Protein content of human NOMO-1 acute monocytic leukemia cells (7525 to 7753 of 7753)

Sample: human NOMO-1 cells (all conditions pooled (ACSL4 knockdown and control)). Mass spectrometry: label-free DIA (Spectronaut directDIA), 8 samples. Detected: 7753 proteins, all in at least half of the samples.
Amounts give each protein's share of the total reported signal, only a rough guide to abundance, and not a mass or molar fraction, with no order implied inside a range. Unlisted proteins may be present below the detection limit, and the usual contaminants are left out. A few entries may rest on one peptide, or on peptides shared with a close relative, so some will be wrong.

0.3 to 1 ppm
ABCC10 ATP-binding cassette sub-family C member 10 [Q5T3U5]
ADAT1 tRNA-specific adenosine deaminase 1 [Q9BUB4]
ALG13 UDP-N-acetylglucosamine transferase subunit ALG13 [Q9NP73]
AMER1 APC membrane recruitment protein 1 [Q5JTC6]
ANKIB1 Ankyrin repeat and IBR domain-containing protein 1 [Q9P2G1]
ANKRD33B Ankyrin repeat domain-containing protein 33B [A6NCL7]
APPBP2 Amyloid protein-binding protein 2 [Q92624]
ARHGEF12 Rho guanine nucleotide exchange factor 12 [Q9NZN5]
ATXN7 Ataxin-7 [O15265]
AVEN Cell death regulator Aven [Q9NQS1]
BRAF Serine/threonine-protein kinase B-raf [P15056]
C1GALT1C1 C1GALT1-specific chaperone 1 [Q96EU7]
C22orf39 Synaptic plasticity regulator PANTS [Q6P5X5]
C2CD3 C2 domain-containing protein 3 [Q4AC94]
C8orf76 Uncharacterized protein C8orf76 [Q96K31]
CCDC168 Leucine-rich repeat transmembrane protein CCDC168 [Q8NDH2]
CCDC28B Coiled-coil domain-containing protein 28B [Q9BUN5]
CCDC85B Coiled-coil domain-containing protein 85B [Q15834]
CDC42BPB Serine/threonine-protein kinase MRCK beta [Q9Y5S2]
CDK8 Cyclin-dependent kinase 8 [P49336]
CEP83 Centrosomal protein of 83 kDa [Q9Y592]
CERS4 Ceramide synthase 4 [Q9HA82]
CFAP36 Cilia- and flagella-associated protein 36 [Q96G28]
CFLAR CASP8 and FADD-like apoptosis regulator [O15519]
CKS2 Cyclin-dependent kinases regulatory subunit 2 [P33552]
CLYBL Citramalyl-CoA lyase, mitochondrial [Q8N0X4]
CNTRL Centriolin [Q7Z7A1]
COL23A1 Collagen alpha-1(XXIII) chain [Q86Y22]
COQ2 4-hydroxybenzoate polyprenyltransferase, mitochondrial [Q96H96]
CPEB4 Cytoplasmic polyadenylation element-binding protein 4 [Q17RY0]
CRPPA D-ribitol-5-phosphate cytidylyltransferase [A4D126]
CTNND1 Catenin delta-1 [O60716]
DCUN1D4 DCN1-like protein 4 [Q92564]
DESI2 Deubiquitinase DESI2 [Q9BSY9]
DNAAF2 Protein kintoun [Q9NVR5]
DNAH7 Dynein axonemal heavy chain 7 [Q8WXX0]
DNASE1L1 Deoxyribonuclease-1-like 1 [P49184]
DOP1A Protein DOP1A [Q5JWR5]
DSTYK Dual serine/threonine and tyrosine protein kinase [Q6XUX3]
DYNC2I1 Cytoplasmic dynein 2 intermediate chain 1 [Q8WVS4]
E2F6 Transcription factor E2F6 [O75461]
E2F7 Transcription factor E2F7 [Q96AV8]
ELOVL6 Very long chain fatty acid elongase 6 [Q9H5J4]
EMC10 ER membrane protein complex subunit 10 [Q5UCC4]
ENAH Protein enabled homolog [Q8N8S7]
ENOX2 Ecto-NOX disulfide-thiol exchanger 2 [Q16206]
FAM210B Protein FAM210B, mitochondrial [Q96KR6]
FBH1 F-box DNA helicase 1 [Q8NFZ0]
FCHSD2 F-BAR and double SH3 domains protein 2 [O94868]
FERMT2 Fermitin family homolog 2 [Q96AC1]
FGGY FGGY carbohydrate kinase domain-containing protein [Q96C11]
FHIP2B FHF complex subunit HOOK-interacting protein 2B [Q86V87]
FMNL3 Formin-like protein 3 [Q8IVF7]
FXN Frataxin, mitochondrial [Q16595]
GABPB1 GA-binding protein subunit beta-1 [Q06547]
GFOD1 Glucose-fructose oxidoreductase domain-containing protein 1 [Q9NXC2]
GPRC5C G-protein coupled receptor family C group 5 member C [Q9NQ84]
GRM7 Metabotropic glutamate receptor 7 [Q14831]
HEXIM2 Protein HEXIM2 [Q96MH2]
HIC1 Hypermethylated in cancer 1 protein [Q14526]
HROB Homologous recombination OB-fold protein [Q8N3J3]
IFT80 Intraflagellar transport protein 80 homolog [Q9P2H3]
IGFBP2 Insulin-like growth factor-binding protein 2 [P18065]
IPMK Inositol polyphosphate multikinase [Q8NFU5]
IQCG Dynein regulatory complex protein 9 [Q9H095]
IQSEC2 IQ motif and SEC7 domain-containing protein 2 [Q5JU85]
JMJD7 Bifunctional peptidase and (3S)-lysyl hydroxylase JMJD7 [P0C870]
KCTD2 BTB/POZ domain-containing protein KCTD2 [Q14681]
KIAA1958 Uncharacterized protein KIAA1958 [Q8N8K9]
KIF3B Kinesin-like protein KIF3B [O15066]
KMT5C Histone-lysine N-methyltransferase KMT5C [Q86Y97]
LILRA2 Leukocyte immunoglobulin-like receptor subfamily A member 2 [Q8N149]
LIMK2 LIM domain kinase 2 [P53671]
LRIG2 Leucine-rich repeats and immunoglobulin-like domains protein 2 [O94898]
LRP8 Low-density lipoprotein receptor-related protein 8 [Q14114]
LSM10 U7 snRNA-associated Sm-like protein LSm10 [Q969L4]
LY96 Lymphocyte antigen 96 [Q9Y6Y9]
LYL1 Protein lyl-1 [P12980]
MAGI1 Membrane-associated guanylate kinase, WW and PDZ domain-containing protein 1 [Q96QZ7]
MANBAL Protein MANBAL [Q9NQG1]
MAPK8IP3 C-Jun-amino-terminal kinase-interacting protein 3 [Q9UPT6]
MED11 Mediator of RNA polymerase II transcription subunit 11 [Q9P086]
MFSD6 Major facilitator superfamily domain-containing protein 6 [Q6ZSS7]
MFSD9 Major facilitator superfamily domain-containing protein 9 [Q8NBP5]
MGAT4A Alpha-1,3-mannosyl-glycoprotein 4-beta-N-acetylglucosaminyltransferase A [Q9UM21]
MIB2 E3 ubiquitin-protein ligase MIB2 [Q96AX9]
MKRN1 E3 ubiquitin-protein ligase makorin-1 [Q9UHC7]
MLLT6 Protein AF-17 [P55198]
MMP9 Matrix metalloproteinase-9 [P14780]
MRNIP MRN complex-interacting protein [Q6NTE8]
MTMR4 Phosphatidylinositol-3,5-bisphosphate 3-phosphatase MTMR4 [Q9NYA4]
MTSS1 Protein MTSS 1 [O43312]
MYLK3 Myosin light chain kinase 3 [Q32MK0]
NAPRT Nicotinate phosphoribosyltransferase [Q6XQN6]
NHSL3 NHS-like protein 3 [Q9P206]
NPL N-acetylneuraminate lyase [Q9BXD5]
PCGF2 Polycomb group RING finger protein 2 [P35227]
PCGF6 Polycomb group RING finger protein 6 [Q9BYE7]
PHF1 PHD finger protein 1 [O43189]
PIP5K1C Phosphatidylinositol 4-phosphate 5-kinase type-1 gamma [O60331]
PKP3 Plakophilin-3 [Q9Y446]
PKP4 Plakophilin-4 [Q99569]
PLEKHM2 Pleckstrin homology domain-containing family M member 2 [Q8IWE5]
POLI DNA polymerase iota [Q9UNA4]
PPFIA3 Liprin-alpha-3 [O75145]
PPP1R12B Protein phosphatase 1 regulatory subunit 12B [O60237]
PPRC1 Peroxisome proliferator-activated receptor gamma coactivator-related protein 1 [Q5VV67]
PRAME Melanoma antigen preferentially expressed in tumors [P78395]
PRICKLE3 Prickle planar cell polarity protein 3 [O43900]
PSEN2 Presenilin-2 [P49810]
PTGES Prostaglandin E synthase [O14684]
PVR Poliovirus receptor [P15151]
PWWP3A PWWP domain-containing DNA repair factor 3A [Q2TAK8]
RAB3IL1 Guanine nucleotide exchange factor for Rab-3A [Q8TBN0]
RAD51D DNA repair protein RAD51 homolog 4 [O75771]
RBP3 Retinol-binding protein 3 [P10745]
RFXANK DNA-binding protein RFXANK [O14593]
RGS12 Regulator of G-protein signaling 12 [O14924]
RHOQ Rho-related GTP-binding protein RhoQ [P17081]
RIC1 Guanine nucleotide exchange factor subunit RIC1 [Q4ADV7]
RNF121 E3 ubiquitin ligase RNF121 [Q9H920]
RSAD1 Radical S-adenosyl methionine domain-containing protein 1, mitochondrial [Q9HA92]
SCNM1 Sodium channel modifier 1 [Q9BWG6]
SDCCAG8 Serologically defined colon cancer antigen 8 [Q86SQ7]
SECISBP2L Selenocysteine insertion sequence-binding protein 2-like [Q93073]
SEMA4B Semaphorin-4B [Q9NPR2]
SESTD1 SEC14 domain and spectrin repeat-containing protein 1 [Q86VW0]
SFR1 Swi5-dependent recombination DNA repair protein 1 homolog [Q86XK3]
SFTPD Pulmonary surfactant-associated protein D [P35247]
SH3BP5L SH3 domain-binding protein 5-like [Q7L8J4]
SHARPIN Sharpin [Q9H0F6]
SHROOM1 Protein Shroom1 [Q2M3G4]
SIAH2 E3 ubiquitin-protein ligase SIAH2 [O43255]
SLC35E2B Solute carrier family 35 member E2B [P0CK96]
SLC39A6 Zinc transporter ZIP6 [Q13433]
SLC48A1 Heme transporter HRG1 [Q6P1K1]
SMIM11 Small integral membrane protein 11 [P58511]
SNCA Alpha-synuclein [P37840]
SNX25 Sorting nexin-25 [Q9H3E2]
SP6 Transcription factor Sp6 [Q3SY56]
SPIN2A/SPIN2B Spindlin-2A [Q99865]
SPTA1 Spectrin alpha chain, erythrocytic 1 [P02549]
STK16 Serine/threonine-protein kinase 16 [O75716]
SVBP Small vasohibin-binding protein [Q8N300]
SVIL Supervillin [O95425]
TBC1D14 TBC1 domain family member 14 [Q9P2M4]
TBC1D20 TBC1 domain family member 20 [Q96BZ9]
TBC1D4 TBC1 domain family member 4 [O60343]
TEPSIN AP-4 complex accessory subunit Tepsin [Q96N21]
TFPI Tissue factor pathway inhibitor [P10646]
TJP1 Tight junction protein 1 [Q07157]
TMEM145 Transmembrane protein 145 [Q8NBT3]
TMEM168 Transmembrane protein 168 [Q9H0V1]
TMTC4 Protein O-mannosyl-transferase TMTC4 [Q5T4D3]
TNRC6A Trinucleotide repeat-containing gene 6A protein [Q8NDV7]
TOB2 Protein Tob2 [Q14106]
TPGS1 Tubulin polyglutamylase complex subunit 1 [Q6ZTW0]
TRAF4 TNF receptor-associated factor 4 [Q9BUZ4]
TRANK1 TPR and ankyrin repeat-containing protein 1 [O15050]
TRDMT1 tRNA (cytosine(38)-C(5))-methyltransferase [O14717]
TSC1 Hamartin [Q92574]
TSC22D2 TSC22 domain family protein 2 [O75157]
TSPAN31 Tetraspanin-31 [Q12999]
TTC28 Tetratricopeptide repeat protein 28 [Q96AY4]
TTLL4 Tubulin monoglutamylase TTLL4 [Q14679]
TXNRD3 Thioredoxin reductase 3 [Q86VQ6]
UHMK1 Serine/threonine-protein kinase Kist [Q8TAS1]
UNC13B Protein unc-13 homolog B [O14795]
UQCC4 Ubiquinol-cytochrome c reductase complex assembly factor 4 [Q4G0I0]
VCPKMT Protein N-lysine methyltransferase METTL21D [Q9H867]
WASL Actin nucleation-promoting factor WASL [O00401]
WIPF2 WAS/WASL-interacting protein family member 2 [Q8TF74]
WT1 Wilms tumor protein [P19544]
WWC2 Protein WWC2 [Q6AWC2]
ZBTB17 Zinc finger and BTB domain-containing protein 17 [Q13105]
ZC3H3 Zinc finger CCCH domain-containing protein 3 [Q8IXZ2]
ZCCHC24 Zinc finger CCHC domain-containing protein 24 [Q8N2G6]
ZFAND2B AN1-type zinc finger protein 2B [Q8WV99]
ZFP62 Zinc finger protein 62 homolog [Q8NB50]
ZFYVE27 Protrudin [Q5T4F4]
ZMYND11 Zinc finger MYND domain-containing protein 11 [Q15326]
ZNF124 Zinc finger protein 124 [Q15973]
ZNF302 Zinc finger protein 302 [Q9NR11]
ZNF431 Zinc finger protein 431 [Q8TF32]
ZNF544 Zinc finger protein 544 [Q6NX49]
ZNF561 Zinc finger protein 561 [Q8N587]
ZNF562 Zinc finger protein 562 [Q6V9R5]
ZNF569 Zinc finger protein 569 [Q5MCW4]
ZNF776 Zinc finger protein 776 [Q68DI1]
ZNF814 Zinc finger protein 814 [B7Z6K7]

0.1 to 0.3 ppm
CBFA2T3 Protein CBFA2T3 [O75081]
CCDC85A Coiled-coil domain-containing protein 85A [Q96PX6]
COPS9 COP9 signalosome complex subunit 9 [Q8WXC6]
CYB5D1 Cytochrome b5 domain-containing protein 1 [Q6P9G0]
DCAF10 DDB1- and CUL4-associated factor 10 [Q5QP82]
FAM135B Protein FAM135B [Q49AJ0]
MBOAT2 Membrane-bound glycerophospholipid O-acyltransferase 2 [Q6ZWT7]
MIEF2 Mitochondrial dynamics protein MID49 [Q96C03]
MLX Max-like protein X [Q9UH92]
MXD1 Max dimerization protein 1 [Q05195]
MYH6 Myosin-6 [P13533]
NOS1AP Carboxyl-terminal PDZ ligand of neuronal nitric oxide synthase protein [O75052]
PACS2 Phosphofurin acidic cluster sorting protein 2 [Q86VP3]
PCNX3 Pecanex-like protein 3 [Q9H6A9]
PRXL2B Prostamide/prostaglandin F synthase [Q8TBF2]
RWDD3 RWD domain-containing protein 3 [Q9Y3V2]
SECISBP2 Selenocysteine insertion sequence-binding protein 2 [Q96T21]
SKI Ski oncogene [P12755]
SLC19A2 Thiamine transporter 1 [O60779]
TLCD1 TLC domain-containing protein 1 [Q96CP7]
TRAF7 E3 ubiquitin-protein ligase TRAF7 [Q6Q0C0]
WDR25 WD repeat-containing protein 25 [Q64LD2]
ZBED5 Zinc finger BED domain-containing protein 5 [Q49AG3]
ZBTB9 Zinc finger and BTB domain-containing protein 9 [Q96C00]
ZNF121 Zinc finger protein 121 [P58317]
ZNF214 Zinc finger protein 214 [Q9UL59]
ZNF277 Zinc finger protein 277 [Q9NRM2]
ZNF584 Zinc finger protein 584 [Q8IVC4]
ZNF664 Zinc finger protein 664 [Q8N3J9]
ZNF691 Zinc finger protein 691 [Q5VV52]
ZNF709 Zinc finger protein 709 [Q8N972]
ZNF746/ZNF783/ZNF767P Zinc finger protein 746 [Q6NUN9]

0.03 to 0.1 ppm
ALDH1L2 Mitochondrial 10-formyltetrahydrofolate dehydrogenase [Q3SY69]
SLC26A5 Prestin [P58743]
TTC21A Tetratricopeptide repeat protein 21A [Q8NDW8]
ZNF30 Zinc finger protein 30 [P17039]
ZNF571 Zinc finger protein 571 [Q7Z3V5]

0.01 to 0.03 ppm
ZNF548 Zinc finger protein 548 [Q8NEK5]

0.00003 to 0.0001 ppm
MT1F Metallothionein-1F [P04733]